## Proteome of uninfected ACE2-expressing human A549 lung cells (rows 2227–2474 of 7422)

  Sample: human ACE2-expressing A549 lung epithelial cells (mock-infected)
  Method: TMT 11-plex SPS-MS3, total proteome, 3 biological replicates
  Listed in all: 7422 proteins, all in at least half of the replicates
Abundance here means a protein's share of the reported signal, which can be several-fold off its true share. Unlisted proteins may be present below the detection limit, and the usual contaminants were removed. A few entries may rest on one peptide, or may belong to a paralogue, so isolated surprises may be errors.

| symbol | protein name | abundance (ppm) |
| --- | --- | --- |
| VPS33B | Vacuolar protein sorting-associated protein 33B | 130 |
| DECR2 | Peroxisomal 2,4-dienoyl-CoA reductase [(3E)-enoyl-CoA-producing] | 130 |
| CTSS | Cathepsin S | 130 |
| ITPA | Inosine triphosphate pyrophosphatase | 130 |
| RABEP2 | Rab GTPase-binding effector protein 2 | 130 |
| ACTR10 | Actin-related protein 10 | 130 |
| NMRAL1 | NmrA-like family domain-containing protein 1 | 130 |
| COMMD6 | COMM domain-containing protein 6 | 130 |
| LXN | Latexin | 130 |
| PPP1R12C | Protein phosphatase 1 regulatory subunit 12C | 130 |
| MSI2 | RNA-binding protein Musashi homolog 2 | 130 |
| PAIP1 | Polyadenylate-binding protein-interacting protein 1 | 130 |
| EIF4E | Eukaryotic translation initiation factor 4E | 130 |
| STK38 | Serine/threonine-protein kinase 38 | 130 |
| SNRPD3 | Small nuclear ribonucleoprotein Sm D3 | 130 |
| PNO1 | RNA-binding protein PNO1 | 130 |
| DHX16 | Pre-mRNA-splicing factor ATP-dependent RNA helicase DHX16 | 130 |
| DNAAF10 | Dynein axonemal assembly factor 10 | 130 |
| NDUFAF2 | NADH dehydrogenase [ubiquinone] 1 alpha subcomplex assembly factor 2 | 130 |
| CHMP4A | Charged multivesicular body protein 4a | 130 |
| EHD4 | EH domain-containing protein 4 | 130 |
| PDHB | Pyruvate dehydrogenase E1 component subunit beta, mitochondrial | 130 |
| RNMT | mRNA cap guanine-N(7) methyltransferase | 130 |
| HNRNPH3 | Heterogeneous nuclear ribonucleoprotein H3 | 130 |
| MRPL50 | Large ribosomal subunit protein mL50 | 130 |
| GATAD2B | Transcriptional repressor p66-beta | 130 |
| NCOR1 | Nuclear receptor corepressor 1 | 130 |
| ACY1 | Aminoacylase-1 | 130 |
| CAND2 | Cullin-associated NEDD8-dissociated protein 2 | 130 |
| ZMYM3 | Zinc finger MYM-type protein 3 | 130 |
| SMARCC1 | SWI/SNF complex subunit SMARCC1 | 130 |
| CSNK2A2 | Casein kinase II subunit alpha' | 130 |
| ACSS2 | Acetyl-coenzyme A synthetase, cytoplasmic | 130 |
| EPS8 | Epidermal growth factor receptor kinase substrate 8 | 130 |
| RAB34 | Ras-related protein Rab-34 | 130 |
| AKR1C4 | Aldo-keto reductase family 1 member C4 | 130 |
| GNG12 | Guanine nucleotide-binding protein G(I)/G(S)/G(O) subunit gamma-12 | 130 |
| CIRBP | Cold-inducible RNA-binding protein | 130 |
| ZNF512 | Zinc finger protein 512 | 130 |
| UBE2K | Ubiquitin-conjugating enzyme E2 K | 130 |
| ARID1A | AT-rich interactive domain-containing protein 1A | 130 |
| ATP13A1 | Endoplasmic reticulum transmembrane helix translocase | 130 |
| ANXA8L1 | Annexin A8-like protein 1 | 130 |
| PRORP | Mitochondrial ribonuclease P catalytic subunit | 130 |
| TRIR | Telomerase RNA component interacting RNase | 130 |
| POLR1E | DNA-directed RNA polymerase I subunit RPA49 | 130 |
| NPC1 | NPC intracellular cholesterol transporter 1 | 130 |
| BIRC6 | Dual E2 ubiquitin-conjugating enzyme/E3 ubiquitin-protein ligase BIRC6 | 130 |
| MAP2K1 | Dual specificity mitogen-activated protein kinase kinase 1 | 130 |
| CDR2L | Cerebellar degeneration-related protein 2-like | 130 |
| CNOT3 | CCR4-NOT transcription complex subunit 3 | 130 |
| EXOC8 | Exocyst complex component 8 | 130 |
| MGST1 | Microsomal glutathione S-transferase 1 | 130 |
| POLR2I | DNA-directed RNA polymerase II subunit RPB9 | 130 |
| RIC8A | Chaperone Ric-8A | 130 |
| PSMB8 | Proteasome subunit beta type-8 | 130 |
| PACS1 | Phosphofurin acidic cluster sorting protein 1 | 130 |
| SDF2L1 | Stromal cell-derived factor 2-like protein 1 | 130 |
| NSRP1 | Nuclear speckle splicing regulatory protein 1 | 130 |
| BRIX1 | Ribosome biogenesis protein BRX1 homolog | 130 |
| HINT2 | Adenosine 5'-monophosphoramidase HINT2 | 130 |
| ZC3HC1 | Zinc finger C3HC-type protein 1 | 130 |
| GNA11 | Guanine nucleotide-binding protein subunit alpha-11 | 130 |
| SRSF10 | Serine/arginine-rich splicing factor 10 | 130 |
| RPS29 | Small ribosomal subunit protein uS14 | 130 |
| RANBP3 | Ran-binding protein 3 | 130 |
| NDUFB7 | NADH dehydrogenase [ubiquinone] 1 beta subcomplex subunit 7 | 130 |
| RAD23A | UV excision repair protein RAD23 homolog A | 130 |
| C3 | Complement C3 | 130 |
| EIF2B3 | Translation initiation factor eIF2B subunit gamma | 130 |
| LRRFIP2 | Leucine-rich repeat flightless-interacting protein 2 | 130 |
| RBM8A | RNA-binding protein 8A | 130 |
| CENPF | Centromere protein F | 130 |
| TIGAR | Fructose-2,6-bisphosphatase TIGAR | 130 |
| ECE1 | Endothelin-converting enzyme 1 | 130 |
| BYSL | Bystin | 130 |
| CCDC93 | Coiled-coil domain-containing protein 93 | 130 |
| NDUFV3 | NADH dehydrogenase [ubiquinone] flavoprotein 3, mitochondrial | 130 |
| TBL1X | F-box-like/WD repeat-containing protein TBL1X | 130 |
| RHOA | Transforming protein RhoA | 130 |
| AGO2 | Protein argonaute-2 | 130 |
| SRPRB | Signal recognition particle receptor subunit beta | 130 |
| LCLAT1 | Lysocardiolipin acyltransferase 1 | 130 |
| DAZAP1 | DAZ-associated protein 1 | 130 |
| SRC | Proto-oncogene tyrosine-protein kinase Src | 130 |
| SRRM1 | Serine/arginine repetitive matrix protein 1 | 130 |
| GNE | Bifunctional UDP-N-acetylglucosamine 2-epimerase/N-acetylmannosamine kinase | 130 |
| HSPBP1 | Hsp70-binding protein 1 | 130 |
| MRPL20 | Large ribosomal subunit protein bL20m | 130 |
| BCAP29 | B-cell receptor-associated protein 29 | 130 |
| RPS27A | Ubiquitin-ribosomal protein eS31 fusion protein | 130 |
| THEM6 | Protein THEM6 | 130 |
| USP8 | Ubiquitin carboxyl-terminal hydrolase 8 | 130 |
| FN3KRP | Ketosamine-3-kinase | 130 |
| STAM2 | Signal transducing adapter molecule 2 | 130 |
| ECI1 | Enoyl-CoA delta isomerase 1, mitochondrial | 130 |
| PWP1 | Periodic tryptophan protein 1 homolog | 130 |
| RRP1B | Ribosomal RNA processing protein 1 homolog B | 130 |
| NECTIN2 | Nectin-2 | 130 |
| PRXL2A | Peroxiredoxin-like 2A | 130 |
| SSR3 | Translocon-associated protein subunit gamma | 130 |
| PTPRF | Receptor-type tyrosine-protein phosphatase F | 130 |
| DVL2 | Segment polarity protein dishevelled homolog DVL-2 | 130 |
| CD99L2 | CD99 antigen-like protein 2 | 130 |
| ADD2 | Beta-adducin | 130 |
| H2AZ1 | Histone H2A.Z | 130 |
| RNF214 | RING finger protein 214 | 130 |
| COG7 | Conserved oligomeric Golgi complex subunit 7 | 130 |
| DHX8 | ATP-dependent RNA helicase DHX8 | 130 |
| ERC1 | ELKS/Rab6-interacting/CAST family member 1 | 130 |
| SF3B5 | Splicing factor 3B subunit 5 | 130 |
| ATAD3B | ATPase family AAA domain-containing protein 3B | 130 |
| ATOX1 | Copper transport protein ATOX1 | 130 |
| CPSF1 | Cleavage and polyadenylation specificity factor subunit 1 | 130 |
| CLASP1 | CLIP-associating protein 1 | 130 |
| PFDN1 | Prefoldin subunit 1 | 130 |
| SPATS2 | Spermatogenesis-associated serine-rich protein 2 | 130 |
| WASF2 | Actin-binding protein WASF2 | 130 |
| STRN3 | Striatin-3 | 130 |
| VPS33A | Vacuolar protein sorting-associated protein 33A | 130 |
| KIF1C | Kinesin-like protein KIF1C | 130 |
| SMCHD1 | Structural maintenance of chromosomes flexible hinge domain-containing protein 1 | 130 |
| GNPAT | Dihydroxyacetone phosphate acyltransferase | 130 |
| ATP5IF1 | ATPase inhibitor, mitochondrial | 130 |
| PLEKHA6 | Pleckstrin homology domain-containing family A member 6 | 130 |
| CHCHD4 | Mitochondrial intermembrane space import and assembly protein 40 | 130 |
| PHLDB2 | Pleckstrin homology-like domain family B member 2 | 130 |
| PRCC | Proline-rich protein PRCC | 130 |
| MON2 | Protein MON2 homolog | 120 |
| MEPCE | 7SK snRNA methylphosphate capping enzyme | 120 |
| CYB5R3 | NADH-cytochrome b5 reductase 3 | 120 |
| FYCO1 | FYVE and coiled-coil domain-containing protein 1 | 120 |
| CCDC47 | PAT complex subunit CCDC47 | 120 |
| RAB11FIP1 | Rab11 family-interacting protein 1 | 120 |
| MRPL3 | Large ribosomal subunit protein uL3m | 120 |
| UROD | Uroporphyrinogen decarboxylase | 120 |
| TAOK1 | Serine/threonine-protein kinase TAO1 | 120 |
| CERT1 | Ceramide transfer protein | 120 |
| TMEM43 | Transmembrane protein 43 | 120 |
| PYCARD | Apoptosis-associated speck-like protein containing a CARD | 120 |
| GLB1 | Beta-galactosidase | 120 |
| POLR2E | DNA-directed RNA polymerases I, II, and III subunit RPABC1 | 120 |
| TIMM44 | Mitochondrial import inner membrane translocase subunit TIM44 | 120 |
| DHX38 | Pre-mRNA-splicing factor ATP-dependent RNA helicase PRP16 | 120 |
| DPYSL5 | Dihydropyrimidinase-related protein 5 | 120 |
| MAD2L1 | Mitotic spindle assembly checkpoint protein MAD2A | 120 |
| TPD52 | Tumor protein D52 | 120 |
| PPIH | Peptidyl-prolyl cis-trans isomerase H | 120 |
| HRAS | GTPase HRas | 120 |
| UBLCP1 | Ubiquitin-like domain-containing CTD phosphatase 1 | 120 |
| IWS1 | Protein IWS1 homolog | 120 |
| SRSF8 | Serine/arginine-rich splicing factor 8 | 120 |
| TUBA1C | Tubulin alpha-1C chain | 120 |
| MGST3 | Glutathione S-transferase 3, mitochondrial | 120 |
| KDM3B | Lysine-specific demethylase 3B | 120 |
| BAZ1A | Bromodomain adjacent to zinc finger domain protein 1A | 120 |
| GNL2 | Nucleolar GTP-binding protein 2 | 120 |
| UBE3C | Ubiquitin-protein ligase E3C | 120 |
| EMC7 | Endoplasmic reticulum membrane protein complex subunit 7 | 120 |
| MIF | Macrophage migration inhibitory factor | 120 |
| GTF2F1 | General transcription factor IIF subunit 1 | 120 |
| RCC1 | Regulator of chromosome condensation | 120 |
| PTER | N-acetyltaurine hydrolase | 120 |
| GULP1 | PTB domain-containing engulfment adapter protein 1 | 120 |
| MRC2 | C-type mannose receptor 2 | 120 |
| CPNE2 | Copine-2 | 120 |
| NDUFA8 | NADH dehydrogenase [ubiquinone] 1 alpha subcomplex subunit 8 | 120 |
| CCZ1B | Vacuolar fusion protein CCZ1 homolog B | 120 |
| TRA2A | Transformer-2 protein homolog alpha | 120 |
| NHERF2 | Na(+)/H(+) exchange regulatory cofactor NHE-RF2 | 120 |
| PPP6C | Serine/threonine-protein phosphatase 6 catalytic subunit | 120 |
| B4GALT1 | Beta-1,4-galactosyltransferase 1 | 120 |
| TOMM40 | Mitochondrial import receptor subunit TOM40 homolog | 120 |
| CPSF7 | Cleavage and polyadenylation specificity factor subunit 7 | 120 |
| PEA15 | Astrocytic phosphoprotein PEA-15 | 120 |
| SLC25A12 | Electrogenic aspartate/glutamate antiporter SLC25A12, mitochondrial | 120 |
| CPNE1 | Copine-1 | 120 |
| PCCA | Propionyl-CoA carboxylase alpha chain, mitochondrial | 120 |
| YY1 | Transcriptional repressor protein YY1 | 120 |
| AGL | Glycogen debranching enzyme | 120 |
| AAAS | Aladin | 120 |
| GMDS | GDP-mannose 4,6 dehydratase | 120 |
| ACSL1 | Long-chain-fatty-acid--CoA ligase 1 | 120 |
| TMX3 | Protein disulfide-isomerase TMX3 | 120 |
| RBKS | Ribokinase | 120 |
| DYNLRB1 | Dynein light chain roadblock-type 1 | 120 |
| ASAH1 | Acid ceramidase | 120 |
| SRM | Spermidine synthase | 120 |
| OSBPL3 | Oxysterol-binding protein-related protein 3 | 120 |
| RRP1 | Ribosomal RNA processing protein 1 homolog A | 120 |
| TXNRD2 | Thioredoxin reductase 2, mitochondrial | 120 |
| VCPIP1 | Deubiquitinating protein VCPIP1 | 120 |
| VWA8 | von Willebrand factor A domain-containing protein 8 | 120 |
| FMR1 | Fragile X messenger ribonucleoprotein 1 | 120 |
| ARRB2 | Beta-arrestin-2 | 120 |
| CRNKL1 | Crooked neck-like protein 1 | 120 |
| PLPBP | Pyridoxal phosphate homeostasis protein | 120 |
| C9orf78 | Splicing factor C9orf78 | 120 |
| TEX10 | Testis-expressed protein 10 | 120 |
| SSR1 | Translocon-associated protein subunit alpha | 120 |
| SYNRG | Synergin gamma | 120 |
| DNAJC12 | DnaJ homolog subfamily C member 12 | 120 |
| TCAF1 | TRPM8 channel-associated factor 1 | 120 |
| METTL14 | N(6)-adenosine-methyltransferase non-catalytic subunit METTL14 | 120 |
| EMC1 | ER membrane protein complex subunit 1 | 120 |
| SNX9 | Sorting nexin-9 | 120 |
| PPP4R1 | Serine/threonine-protein phosphatase 4 regulatory subunit 1 | 120 |
| SCAMP2 | Secretory carrier-associated membrane protein 2 | 120 |
| SIRT1 | NAD-dependent protein deacetylase sirtuin-1 | 120 |
| SLC4A1AP | Kanadaptin | 120 |
| MRPL43 | Large ribosomal subunit protein mL43 | 120 |
| STAT6 | Signal transducer and activator of transcription 6 | 120 |
| ARHGAP12 | Rho GTPase-activating protein 12 | 120 |
| VAMP2 | Vesicle-associated membrane protein 2 | 120 |
| CTSH | Pro-cathepsin H | 120 |
| TFB2M | Dimethyladenosine transferase 2, mitochondrial | 120 |
| STX17 | Syntaxin-17 | 120 |
| GAPVD1 | GTPase-activating protein and VPS9 domain-containing protein 1 | 120 |
| DDX47 | Probable ATP-dependent RNA helicase DDX47 | 120 |
| IGFBP4 | Insulin-like growth factor-binding protein 4 | 120 |
| SELENBP1 | Methanethiol oxidase | 120 |
| PIN4 | Peptidyl-prolyl cis-trans isomerase NIMA-interacting 4 | 120 |
| ATP6V0A1 | V-type proton ATPase 116 kDa subunit a 1 | 120 |
| CBFB | Core-binding factor subunit beta | 120 |
| IRF2BP2 | Interferon regulatory factor 2-binding protein 2 | 120 |
| MET | Hepatocyte growth factor receptor | 120 |
| PPHLN1 | Periphilin-1 | 120 |
| ANP32E | Acidic leucine-rich nuclear phosphoprotein 32 family member E | 120 |
| TBL3 | Transducin beta-like protein 3 | 120 |
| FNDC3A | Fibronectin type-III domain-containing protein 3A | 120 |
| HELLS | Lymphoid-specific helicase | 120 |
| EXOSC3 | Exosome complex component RRP40 | 120 |
| KDELR1 | ER lumen protein-retaining receptor 1 | 120 |
| MEMO1 | Protein MEMO1 | 120 |
| RBPMS | RNA-binding protein with multiple splicing | 120 |
| NCOR2 | Nuclear receptor corepressor 2 | 120 |
| FHOD1 | FH1/FH2 domain-containing protein 1 | 120 |
| SYNE1 | Nesprin-1 | 120 |
| GNPNAT1 | Glucosamine 6-phosphate N-acetyltransferase | 120 |
| EXOC1 | Exocyst complex component 1 | 120 |
| COQ5 | 2-methoxy-6-polyprenyl-1,4-benzoquinol methylase, mitochondrial | 120 |
| CIAO1 | Probable cytosolic iron-sulfur protein assembly protein CIAO1 | 120 |
| SYMPK | Symplekin | 120 |
| ACYP1 | Acylphosphatase-1 | 120 |
| ADA | Adenosine deaminase | 120 |
| SPEN | Msx2-interacting protein | 120 |
| NUP43 | Nucleoporin Nup43 | 120 |
| VAV2 | Guanine nucleotide exchange factor VAV2 | 120 |